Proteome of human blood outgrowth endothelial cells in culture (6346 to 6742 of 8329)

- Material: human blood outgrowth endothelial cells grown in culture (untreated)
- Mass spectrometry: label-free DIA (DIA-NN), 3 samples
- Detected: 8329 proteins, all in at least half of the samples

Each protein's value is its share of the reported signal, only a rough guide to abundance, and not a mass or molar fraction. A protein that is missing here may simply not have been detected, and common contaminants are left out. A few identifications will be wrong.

gene	protein name	abundance (ppm)	found in
ABCG1	ATP-binding cassette sub-family G member 1	4.8	3/3
CARMIL1	F-actin-uncapping protein LRRC16A	4.8	3/3
FBXO2	F-box only protein 2	4.8	2/3
ERCC1	DNA excision repair protein ERCC-1	4.8	3/3
TRAPPC14	Trafficking protein particle complex subunit 14	4.8	3/3
NPDC1	Neural proliferation differentiation and control protein 1	4.8	3/3
POLR1H	DNA-directed RNA polymerase I subunit RPA12	4.8	3/3
CYP2U1	Cytochrome P450 2U1	4.8	3/3
RUFY2	RUN and FYVE domain-containing protein 2	4.8	3/3
CLEC1A	C-type lectin domain family 1 member A	4.8	3/3
HMGN5	High mobility group nucleosome-binding domain-containing protein 5	4.8	3/3
PLA2R1	Secretory phospholipase A2 receptor	4.8	3/3
THG1L	Probable tRNA(His) guanylyltransferase	4.8	3/3
WWP2	NEDD4-like E3 ubiquitin-protein ligase WWP2	4.8	3/3
ATF6B	Cyclic AMP-dependent transcription factor ATF-6 beta	4.8	3/3
HERC2	E3 ubiquitin-protein ligase HERC2	4.8	3/3
ORMDL3	ORM1-like protein 3	4.8	3/3
CALCOCO1	Calcium-binding and coiled-coil domain-containing protein 1	4.8	3/3
MRTFA	Myocardin-related transcription factor A	4.8	3/3
IRF2BPL	Probable E3 ubiquitin-protein ligase IRF2BPL	4.8	3/3
YBEY	Endoribonuclease YbeY	4.8	3/3
UNC13D	Protein unc-13 homolog D	4.8	2/3
TBPL1	TATA box-binding protein-like 1	4.8	3/3
MED22	Mediator of RNA polymerase II transcription subunit 22	4.8	3/3
PIAS4	E3 SUMO-protein ligase PIAS4	4.8	3/3
BCL7A	B-cell CLL/lymphoma 7 protein family member A	4.7	3/3
LGALSL	Galectin-related protein	4.7	3/3
CEP44	Centrosomal protein of 44 kDa	4.7	3/3
ZEB1	Zinc finger E-box-binding homeobox 1	4.7	3/3
ENO3	Beta-enolase	4.7	3/3
CACUL1	CDK2-associated and cullin domain-containing protein 1	4.7	3/3
MTMR3	Phosphatidylinositol-3,5-bisphosphate 3-phosphatase MTMR3	4.7	3/3
DMTN	Dematin	4.7	3/3
RC3H1	Roquin-1	4.7	3/3
INTS6	Integrator complex subunit 6	4.7	3/3
CCDC186	Coiled-coil domain-containing protein 186	4.7	3/3
PROS1	Vitamin K-dependent protein S	4.7	3/3
TDP1	Tyrosyl-DNA phosphodiesterase 1	4.7	3/3
ARHGAP32	Rho GTPase-activating protein 32	4.7	3/3
CIR1	Corepressor interacting with RBPJ 1	4.7	3/3
TMEM219	Insulin-like growth factor-binding protein 3 receptor	4.7	3/3
MPHOSPH8	M-phase phosphoprotein 8	4.7	3/3
TAF9B	Transcription initiation factor TFIID subunit 9B	4.7	3/3
KNOP1	Lysine-rich nucleolar protein 1	4.7	3/3
SCYL3	Protein-associating with the carboxyl-terminal domain of ezrin	4.7	3/3
AMOTL2	Angiomotin-like protein 2	4.7	3/3
BAZ2A	Bromodomain adjacent to zinc finger domain protein 2A	4.7	3/3
UTP11	Probable U3 small nucleolar RNA-associated protein 11	4.7	3/3
PPTC7	Protein phosphatase PTC7 homolog	4.7	3/3
ISG20L2	Interferon-stimulated 20 kDa exonuclease-like 2	4.7	3/3
PDCD2	Programmed cell death protein 2	4.7	3/3
AHDC1	Transcription factor Gibbin	4.7	3/3
CXXC1	CXXC-type zinc finger protein 1	4.6	3/3
ZFC3H1	Zinc finger C3H1 domain-containing protein	4.6	3/3
POMT1	Protein O-mannosyl-transferase 1	4.6	3/3
HAUS5	HAUS augmin-like complex subunit 5	4.6	3/3
ALG13	UDP-N-acetylglucosamine transferase subunit ALG13	4.6	3/3
POP5	Ribonuclease P/MRP protein subunit POP5	4.6	3/3
DPP8	Dipeptidyl peptidase 8	4.6	3/3
B9D2	B9 domain-containing protein 2	4.6	3/3
PHF3	PHD finger protein 3	4.6	3/3
MAN1C1	Mannosyl-oligosaccharide 1,2-alpha-mannosidase IC	4.6	3/3
ERCC6L	DNA excision repair protein ERCC-6-like	4.6	3/3
ISCA1	Iron-sulfur cluster assembly 1 homolog, mitochondrial	4.6	3/3
NPRL3	GATOR1 complex protein NPRL3	4.6	3/3
RRM2	Ribonucleoside-diphosphate reductase subunit M2	4.6	3/3
NYNRIN	Protein NYNRIN	4.6	3/3
ZWILCH	Protein zwilch homolog	4.6	3/3
PDCD1LG2	Programmed cell death 1 ligand 2	4.6	3/3
HDAC3	Histone deacetylase 3	4.6	3/3
PLXNB1	Plexin-B1	4.6	3/3
SLC25A51	Mitochondrial nicotinamide adenine dinucleotide transporter SLC25A51	4.6	3/3
IQSEC2/IQSEC1	IQ motif and SEC7 domain-containing protein 2	4.6	3/3
SENP1	Sentrin-specific protease 1	4.6	3/3
MYO19	Unconventional myosin-XIX	4.6	3/3
FARP2	FERM, ARHGEF and pleckstrin domain-containing protein 2	4.6	3/3
THAP11	THAP domain-containing protein 11	4.6	3/3
TBC1D9	TBC1 domain family member 9	4.6	3/3
RNF13	E3 ubiquitin-protein ligase RNF13	4.6	3/3
CLSTN1	Calsyntenin-1	4.6	3/3
DESI2	Deubiquitinase DESI2	4.6	3/3
MFSD12	Major facilitator superfamily domain-containing protein 12	4.6	3/3
CCDC88C	Protein Daple	4.6	3/3
GPBP1	Vasculin	4.6	3/3
PIK3C2B	Phosphatidylinositol 4-phosphate 3-kinase C2 domain-containing subunit beta	4.6	3/3
POLG	DNA polymerase subunit gamma-1	4.6	3/3
COX11	Cytochrome c oxidase assembly protein COX11, mitochondrial	4.6	3/3
CENPB	Major centromere autoantigen B	4.6	3/3
SDC3	Syndecan-3	4.5	3/3
RNFT1	E3 ubiquitin-protein ligase RNFT1	4.5	3/3
CD68	Macrosialin	4.5	3/3
AMZ2	Archaemetzincin-2	4.5	3/3
MIEF1	Mitochondrial dynamics protein MIEF1	4.5	3/3
TPRA1	Transmembrane protein adipocyte-associated 1	4.5	3/3
PNMA1	Paraneoplastic antigen Ma1	4.5	3/3
RIOK1	Serine/threonine-protein kinase RIO1	4.5	3/3
PBLD	Phenazine biosynthesis-like domain-containing protein	4.5	3/3
TPST1	Protein-tyrosine sulfotransferase 1	4.5	3/3
RNF41	E3 ubiquitin-protein ligase NRDP1	4.5	3/3
LARP1B	La-related protein 1B	4.5	3/3
ZNF593	Zinc finger protein 593	4.5	3/3
SPECC1	Cytospin-B	4.5	3/3
ATP7A	Copper-transporting ATPase 1	4.5	3/3
ZKSCAN1	Zinc finger protein with KRAB and SCAN domains 1	4.5	3/3
UBE2J2	Ubiquitin-conjugating enzyme E2 J2	4.5	3/3
DYNC2H1	Cytoplasmic dynein 2 heavy chain 1	4.5	3/3
SETDB1	Histone-lysine N-methyltransferase SETDB1	4.5	3/3
ZNF512B	Zinc finger protein 512B	4.5	3/3
COL4A5	Collagen alpha-5(IV) chain	4.5	3/3
AKTIP	AKT-interacting protein	4.5	3/3
ARSD	Arylsulfatase D	4.5	3/3
MTX3	Metaxin-3	4.5	3/3
LTBP4	Latent-transforming growth factor beta-binding protein 4	4.5	3/3
PPP4R3B	Serine/threonine-protein phosphatase 4 regulatory subunit 3B	4.5	3/3
ACD	Adrenocortical dysplasia protein homolog	4.5	3/3
DHX35	Probable ATP-dependent RNA helicase DHX35	4.5	3/3
ELP6	Elongator complex protein 6	4.4	3/3
PPP1R37	Protein phosphatase 1 regulatory subunit 37	4.4	3/3
MED27	Mediator of RNA polymerase II transcription subunit 27	4.4	3/3
TRIM44	Tripartite motif-containing protein 44	4.4	3/3
KLHDC4	Kelch domain-containing protein 4	4.4	3/3
SAP130	Histone deacetylase complex subunit SAP130	4.4	3/3
LRRC42	Leucine-rich repeat-containing protein 42	4.4	3/3
MTCL2	Microtubule cross-linking factor 2	4.4	3/3
PCIF1	mRNA (2'-O-methyladenosine-N(6)-)-methyltransferase	4.4	3/3
HPDL	4-hydroxyphenylpyruvate dioxygenase-like protein	4.4	3/3
RAPGEF6	Rap guanine nucleotide exchange factor 6	4.4	3/3
SYNGR1	Synaptogyrin-1	4.4	3/3
VPS13D	Intermembrane lipid transfer protein VPS13D	4.4	3/3
SLC1A1	Excitatory amino acid transporter 3	4.4	3/3
TNFAIP1	BTB/POZ domain-containing adapter for CUL3-mediated RhoA degradation protein 2	4.4	3/3
B3GALNT1	UDP-GalNAc:beta-1,3-N-acetylgalactosaminyltransferase 1	4.4	2/3
PIK3CD	Phosphatidylinositol 4,5-bisphosphate 3-kinase catalytic subunit delta isoform	4.4	3/3
AFTPH	Aftiphilin	4.4	3/3
PGAP4	GPI-N-acetylgalactosamine transferase PGAP4	4.4	3/3
STARD7	StAR-related lipid transfer protein 7, mitochondrial	4.4	3/3
TANGO6	Transport and Golgi organization protein 6 homolog	4.4	3/3
SNX14	Sorting nexin-14	4.4	3/3
SPATA33	Spermatogenesis-associated protein 33	4.4	3/3
KCTD9	BTB/POZ domain-containing protein KCTD9	4.4	3/3
TMEM115	Transmembrane protein 115	4.4	3/3
FBXL12	F-box/LRR-repeat protein 12	4.4	3/3
EVI2B	Protein EVI2B	4.4	3/3
MOB3A	MOB kinase activator 3A	4.4	3/3
MAP2K7	Dual specificity mitogen-activated protein kinase kinase 7	4.4	3/3
FBXO11	F-box only protein 11	4.4	3/3
KMT2D	Histone-lysine N-methyltransferase 2D	4.3	3/3
TCF20	Transcription factor 20	4.3	3/3
TXNDC11	Thioredoxin domain-containing protein 11	4.3	3/3
ASB9	Ankyrin repeat and SOCS box protein 9	4.3	3/3
CTDSPL2	CTD small phosphatase-like protein 2	4.3	3/3
GLUL	Glutamine synthetase	4.3	3/3
CDC37L1	Hsp90 co-chaperone Cdc37-like 1	4.3	3/3
FDX2	Ferredoxin-2, mitochondrial	4.3	3/3
VARS2	Valine--tRNA ligase, mitochondrial	4.3	3/3
TEFM	Transcription elongation factor, mitochondrial	4.3	3/3
TNIP1	TNFAIP3-interacting protein 1	4.3	3/3
JUND	Transcription factor JunD	4.3	3/3
KLHL11	Kelch-like protein 11	4.3	3/3
VEPH1	Ventricular zone-expressed PH domain-containing protein homolog 1	4.3	3/3
IFT140	Intraflagellar transport protein 140 homolog	4.3	3/3
ADGRG1	Adhesion G-protein coupled receptor G1	4.3	3/3
KHDC4	KH homology domain-containing protein 4	4.3	3/3
KDM3A	Lysine-specific demethylase 3A	4.3	3/3
MAPKAP1	Target of rapamycin complex 2 subunit MAPKAP1	4.3	3/3
QNG1	Queuosine 5'-phosphate N-glycosylase/hydrolase	4.3	3/3
RPUSD2	Pseudouridylate synthase RPUSD2	4.3	3/3
ABCA8	ABC-type organic anion transporter ABCA8	4.3	3/3
GPR108	Protein GPR108	4.3	3/3
MECOM	Histone-lysine N-methyltransferase MECOM	4.3	3/3
MREG	Melanoregulin	4.3	2/3
ATF7	Cyclic AMP-dependent transcription factor ATF-7	4.3	3/3
IFIH1	Interferon-induced helicase C domain-containing protein 1	4.3	3/3
ZYG11B	Protein zyg-11 homolog B	4.3	3/3
SSBP3	Single-stranded DNA-binding protein 3	4.3	3/3
ZBTB10	Zinc finger and BTB domain-containing protein 10	4.3	3/3
MAU2	MAU2 chromatid cohesion factor homolog	4.3	3/3
ZDHHC14	Palmitoyltransferase ZDHHC14	4.3	3/3
SIPA1L1	Signal-induced proliferation-associated 1-like protein 1	4.3	3/3
ZBTB7A	Zinc finger and BTB domain-containing protein 7A	4.2	3/3
YEATS4	YEATS domain-containing protein 4	4.2	3/3
RIN1	Ras and Rab interactor 1	4.2	3/3
FBXO45	F-box/SPRY domain-containing protein 1	4.2	3/3
PLEKHA3	Pleckstrin homology domain-containing family A member 3	4.2	3/3
PNPLA4	Patatin-like phospholipase domain-containing protein 4	4.2	3/3
ABHD5	1-acylglycerol-3-phosphate O-acyltransferase ABHD5	4.2	3/3
CD200	OX-2 membrane glycoprotein	4.2	3/3
TENT4B	Terminal nucleotidyltransferase 4B	4.2	3/3
RND3	Rho-related GTP-binding protein RhoE	4.2	3/3
HMGN4	High mobility group nucleosome-binding domain-containing protein 4	4.2	3/3
GIMAP6	GTPase IMAP family member 6	4.2	3/3
TRIM27	Zinc finger protein RFP	4.2	3/3
PKIA	cAMP-dependent protein kinase inhibitor alpha	4.2	3/3
OSBPL6	Oxysterol-binding protein-related protein 6	4.2	3/3
PEX1	Peroxisomal ATPase PEX1	4.2	3/3
ACTR6	Actin-related protein 6	4.2	3/3
RIC8B	Chaperone Ric-8B	4.2	3/3
ZER1	Protein zer-1 homolog	4.2	3/3
GNPTG	N-acetylglucosamine-1-phosphotransferase subunit gamma	4.2	3/3
DNAJC30	DnaJ homolog subfamily C member 30, mitochondrial	4.2	3/3
POU2F1	POU domain, class 2, transcription factor 1	4.2	3/3
MTERF4	Transcription termination factor 4, mitochondrial	4.2	3/3
FOSL1	Fos-related antigen 1	4.2	3/3
HELZ	Probable helicase with zinc finger domain	4.2	3/3
GMEB1	Glucocorticoid modulatory element-binding protein 1	4.2	3/3
MARCHF3	E3 ubiquitin-protein ligase MARCHF3	4.2	3/3
BDH1	D-beta-hydroxybutyrate dehydrogenase, mitochondrial	4.2	3/3
RASSF8	Ras association domain-containing protein 8	4.2	3/3
USP34	Ubiquitin carboxyl-terminal hydrolase 34	4.2	3/3
MIB2	E3 ubiquitin-protein ligase MIB2	4.2	3/3
HOXB4	Homeobox protein Hox-B4	4.2	2/3
SPRYD3	SPRY domain-containing protein 3	4.2	3/3
GLI3	Transcriptional activator GLI3	4.2	3/3
PSMB10	Proteasome subunit beta type-10	4.1	3/3
ST6GALNAC4	Alpha-N-acetyl-neuraminyl-2,3-beta-galactosyl-1,3-N-acetyl-galactosaminide alpha-2,6-sialyltransferase	4.1	3/3
TRIT1	tRNA dimethylallyltransferase	4.1	3/3
SLCO2A1	Solute carrier organic anion transporter family member 2A1	4.1	2/3
NEK3	Serine/threonine-protein kinase Nek3	4.1	3/3
SGMS1	Phosphatidylcholine:ceramide cholinephosphotransferase 1	4.1	3/3
HERC3	Probable E3 ubiquitin-protein ligase HERC3	4.1	3/3
SLC35A1	CMP-sialic acid transporter	4.1	3/3
ZC3H12C	Probable ribonuclease ZC3H12C	4.1	3/3
ETS1	Protein C-ets-1	4.1	3/3
BBS2	BBSome complex member BBS2	4.1	3/3
IFT56	Intraflagellar transport protein 56	4.1	3/3
DHX32	Putative pre-mRNA-splicing factor ATP-dependent RNA helicase DHX32	4.1	3/3
SUPT7L	STAGA complex 65 subunit gamma	4.1	3/3
PRPF18	Pre-mRNA-splicing factor 18	4.1	3/3
EYA3	Protein phosphatase EYA3	4.1	3/3
C11orf96	Uncharacterized protein C11orf96	4.1	3/3
HDAC4	Histone deacetylase 4	4.1	3/3
NABP2	SOSS complex subunit B1	4.1	3/3
WDR20	WD repeat-containing protein 20	4.1	3/3
LRCH2	Leucine-rich repeat and calponin homology domain-containing protein 2	4.1	3/3
ZBTB21	Zinc finger and BTB domain-containing protein 21	4.1	3/3
SAYSD1	SAYSvFN domain-containing protein 1	4.1	3/3
HERPUD1	Homocysteine-responsive endoplasmic reticulum-resident ubiquitin-like domain member 1 protein	4.1	3/3
MDC1	Mediator of DNA damage checkpoint protein 1	4.1	3/3
MTSS2	Protein MTSS 2	4.1	3/3
IGSF8	Immunoglobulin superfamily member 8	4.1	3/3
ADCY4	Adenylate cyclase type 4	4.1	3/3
GEMIN8	Gem-associated protein 8	4.1	3/3
NKTR	NK-tumor recognition protein	4.1	3/3
DNAJB9	DnaJ homolog subfamily B member 9	4.1	3/3
CHD7	Chromodomain-helicase-DNA-binding protein 7	4	3/3
INO80C	INO80 complex subunit C	4	3/3
INPP5A	Inositol polyphosphate-5-phosphatase A	4	3/3
DNMT3A	DNA (cytosine-5)-methyltransferase 3A	4	3/3
SETD2	Histone-lysine N-methyltransferase SETD2	4	3/3
SH3PXD2A	SH3 and PX domain-containing protein 2A	4	3/3
MADD	MAP kinase-activating death domain protein	4	3/3
CHST7	Carbohydrate sulfotransferase 7	4	3/3
MED11	Mediator of RNA polymerase II transcription subunit 11	4	3/3
CSGALNACT1	Chondroitin sulfate N-acetylgalactosaminyltransferase 1	4	3/3
SLC19A1	Reduced folate transporter	4	3/3
CDK13	Cyclin-dependent kinase 13	4	3/3
USHBP1	Harmonin-binding protein USHBP1	4	2/3
MED13	Mediator of RNA polymerase II transcription subunit 13	4	3/3
C9orf78	Splicing factor C9orf78	4	3/3
POLR3D	DNA-directed RNA polymerase III subunit RPC4	4	3/3
ATR	Serine/threonine-protein kinase ATR	4	3/3
CADM1	Cell adhesion molecule 1	4	3/3
SLC7A6OS	Probable RNA polymerase II nuclear localization protein SLC7A6OS	4	3/3
LRMDA	Leucine-rich melanocyte differentiation-associated protein	4	2/3
DOLPP1	Dolichyldiphosphatase 1	4	3/3
DOP1B	Protein DOP1B	4	3/3
CCDC80	Coiled-coil domain-containing protein 80	4	3/3
GGACT	Gamma-glutamylaminecyclotransferase	4	3/3
TRIM59	Tripartite motif-containing protein 59	4	3/3
ID3	DNA-binding protein inhibitor ID-3	4	3/3
GDPGP1	GDP-D-glucose phosphorylase 1	4	3/3
PI4K2B	Phosphatidylinositol 4-kinase type 2-beta	4	3/3
DCAF1	DDB1- and CUL4-associated factor 1	4	3/3
EVL	Ena/VASP-like protein	4	3/3
LMBRD1	Lysosomal cobalamin transport escort protein LMBD1	4	3/3
SFRP1	Secreted frizzled-related protein 1	4	2/3
CIAO3	Cytosolic iron-sulfur assembly component 3	3.9	3/3
FSAF1	40S small subunit processome assembly factor 1	3.9	3/3
REXO4	RNA exonuclease 4	3.9	3/3
SPIN1	Spindlin-1	3.9	3/3
PHF1	PHD finger protein 1	3.9	3/3
SLC25A16	Solute carrier family 25 member 16	3.9	3/3
DIAPH3	Protein diaphanous homolog 3	3.9	3/3
ANKRD27	Ankyrin repeat domain-containing protein 27	3.9	3/3
SLC35F2	Solute carrier family 35 member F2	3.9	3/3
TIMM10B	Mitochondrial import inner membrane translocase subunit Tim10 B	3.9	3/3
POLA1	DNA polymerase alpha catalytic subunit	3.9	3/3
CBX6	Chromobox protein homolog 6	3.9	3/3
MANEA	Glycoprotein endo-alpha-1,2-mannosidase	3.9	3/3
EGFR	Epidermal growth factor receptor	3.9	3/3
KBTBD7	Kelch repeat and BTB domain-containing protein 7	3.9	3/3
ARID3A	AT-rich interactive domain-containing protein 3A	3.9	3/3
CHCHD5	Coiled-coil-helix-coiled-coil-helix domain-containing protein 5	3.9	3/3
ABL2	Tyrosine-protein kinase ABL2	3.9	3/3
MYO9A	Unconventional myosin-IXa	3.9	3/3
ANKRD39	Ankyrin repeat domain-containing protein 39	3.9	3/3
TNFSF15	Tumor necrosis factor ligand superfamily member 15	3.9	3/3
MILR1	Allergin-1	3.9	3/3
PPP1R3D	Protein phosphatase 1 regulatory subunit 3D	3.9	3/3
TAX1BP1	Tax1-binding protein 1	3.9	3/3
BRD8	Bromodomain-containing protein 8	3.9	3/3
FOSL2	Fos-related antigen 2	3.9	3/3
VPS54	Vacuolar protein sorting-associated protein 54	3.9	3/3
CROT	Peroxisomal carnitine O-octanoyltransferase	3.9	3/3
TAL1	T-cell acute lymphocytic leukemia protein 1	3.9	3/3
DGKQ	Diacylglycerol kinase theta	3.9	3/3
RPS6KC1	Ribosomal protein S6 kinase delta-1	3.9	3/3
FBXO4	F-box only protein 4	3.9	3/3
KIF23	Kinesin-like protein KIF23	3.9	2/3
PHETA1	Sesquipedalian-1	3.9	3/3
GNPTAB	N-acetylglucosamine-1-phosphotransferase subunits alpha/beta	3.9	3/3
PDK1	[Pyruvate dehydrogenase (acetyl-transferring)] kinase isozyme 1, mitochondrial	3.9	3/3
ANKRD40	Ankyrin repeat domain-containing protein 40	3.9	3/3
RNF138	E3 ubiquitin-protein ligase RNF138	3.8	3/3
MAPKAPK3	MAP kinase-activated protein kinase 3	3.8	3/3
DUSP11	RNA/RNP complex-1-interacting phosphatase	3.8	3/3
FOXP1	Forkhead box protein P1	3.8	3/3
NUDT8	Mitochondrial coenzyme A diphosphatase NUDT8	3.8	3/3
NOL8	Nucleolar protein 8	3.8	3/3
KDM4A	Lysine-specific demethylase 4A	3.8	3/3
CIZ1	Cip1-interacting zinc finger protein	3.8	3/3
PANK2	Pantothenate kinase 2, mitochondrial	3.8	3/3
ANK3	Ankyrin-3	3.8	2/3
NPHP3	Nephrocystin-3	3.8	3/3
ERO1B	ERO1-like protein beta	3.8	3/3
LOXL1	Lysyl oxidase homolog 1	3.8	3/3
SPINDOC	Spindlin interactor and repressor of chromatin-binding protein	3.8	3/3
ZMAT3	Zinc finger matrin-type protein 3	3.8	3/3
TMEM168	Transmembrane protein 168	3.8	3/3
NEIL1	Endonuclease 8-like 1	3.8	3/3
TMEM223	Transmembrane protein 223	3.8	3/3
ARL14EP	ARL14 effector protein	3.8	3/3
PIAS1	E3 SUMO-protein ligase PIAS1	3.8	3/3
SGF29	SAGA-associated factor 29	3.8	3/3
UBR3	E3 ubiquitin-protein ligase UBR3	3.8	3/3
ZNHIT6	Box C/D snoRNA protein 1	3.8	3/3
EED	Polycomb protein EED	3.8	3/3
CSGALNACT2	Chondroitin sulfate N-acetylgalactosaminyltransferase 2	3.8	3/3
TMOD1	Tropomodulin-1	3.8	3/3
SELE	E-selectin	3.8	2/3
CENPC	Centromere protein C	3.8	3/3
CRTC3	CREB-regulated transcription coactivator 3	3.8	3/3
PPM1D	Protein phosphatase 1D	3.8	2/3
PJA2	E3 ubiquitin-protein ligase Praja-2	3.8	3/3
MOCS2	Molybdopterin synthase catalytic subunit	3.8	3/3
EAF1	ELL-associated factor 1	3.8	3/3
AP3S2	AP-3 complex subunit sigma-2	3.8	3/3
AIF1L	Allograft inflammatory factor 1-like	3.8	2/3
PARL	Presenilin-associated rhomboid-like protein, mitochondrial	3.8	3/3
PIGN	GPI ethanolamine phosphate transferase 1	3.8	3/3
PRR12	Proline-rich protein 12	3.8	3/3
USF2	Upstream stimulatory factor 2	3.8	3/3
MAP3K20	Mitogen-activated protein kinase kinase kinase 20	3.8	3/3
AP4B1	AP-4 complex subunit beta-1	3.7	3/3
HERPUD2	Homocysteine-responsive endoplasmic reticulum-resident ubiquitin-like domain member 2 protein	3.7	3/3
RUNDC1	RUN domain-containing protein 1	3.7	3/3
TSPYL5	Testis-specific Y-encoded-like protein 5	3.7	3/3
CDR2	Cerebellar degeneration-related protein 2	3.7	3/3
ADAT3	Probable inactive tRNA-specific adenosine deaminase-like protein 3	3.7	3/3
RPS6KA5	Ribosomal protein S6 kinase alpha-5	3.7	3/3
HIRIP3	HIRA-interacting protein 3	3.7	2/3
POLA2	DNA polymerase alpha subunit B	3.7	3/3
C18orf21	UPF0711 protein C18orf21	3.7	3/3
SYT11	Synaptotagmin-11	3.7	3/3
AMOTL1	Angiomotin-like protein 1	3.7	3/3
RNF146	E3 ubiquitin-protein ligase RNF146	3.7	3/3
TOP3B	DNA topoisomerase 3-beta-1	3.7	3/3
BOLA3	BolA-like protein 3	3.7	3/3
SLC41A3	Solute carrier family 41 member 3	3.7	3/3
DHRS13	Dehydrogenase/reductase SDR family member 13	3.7	2/3
SH3RF1	E3 ubiquitin-protein ligase SH3RF1	3.7	3/3
LATS2	Serine/threonine-protein kinase LATS2	3.7	3/3
FBXW8	F-box/WD repeat-containing protein 8	3.7	3/3
USP3	Ubiquitin carboxyl-terminal hydrolase 3	3.7	3/3
ZFY/ZFX	Zinc finger Y-chromosomal protein	3.7	3/3
SPHK2	Sphingosine kinase 2	3.7	3/3
STXBP4	Syntaxin-binding protein 4	3.7	3/3
SIMC1	SUMO-interacting motif-containing protein 1	3.7	3/3
TUBGCP5	Gamma-tubulin complex component 5	3.7	3/3
UBN1	Ubinuclein-1	3.7	3/3
MED4	Mediator of RNA polymerase II transcription subunit 4	3.7	3/3
APOD	Apolipoprotein D	3.7	2/3
FBXO28	F-box only protein 28	3.7	3/3
DENND4B	DENN domain-containing protein 4B	3.7	3/3
ZFYVE27	Protrudin	3.7	3/3
TGIF1	Homeobox protein TGIF1	3.7	3/3
SEMA3F	Semaphorin-3F	3.7	3/3
TBC1D1	TBC1 domain family member 1	3.7	3/3
BRPF1	Peregrin	3.7	3/3
SNX13	Sorting nexin-13	3.7	3/3
COL6A2	Collagen alpha-2(VI) chain	3.7	2/3
SHROOM1	Protein Shroom1	3.7	3/3
ABCC10	ATP-binding cassette sub-family C member 10	3.7	3/3
LRRC8E	Volume-regulated anion channel subunit LRRC8E	3.6	3/3
TMEM147	BOS complex subunit TMEM147	3.6	3/3
TBC1D2	TBC1 domain family member 2A	3.6	3/3
TRMT6	tRNA (adenine(58)-N(1))-methyltransferase non-catalytic subunit TRM6	3.6	3/3